# Arabidopsis thaliana ECT7, Evolutionarily conserved C-terminal region 7

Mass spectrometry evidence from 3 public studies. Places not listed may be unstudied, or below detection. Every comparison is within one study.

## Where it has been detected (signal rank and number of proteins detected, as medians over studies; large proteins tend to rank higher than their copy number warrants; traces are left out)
seed	rank 2900 of 7800 (1 study)
whole plant	rank 4400 of 10000 (1 study)
root	rank 3200 of 4800 (1 study)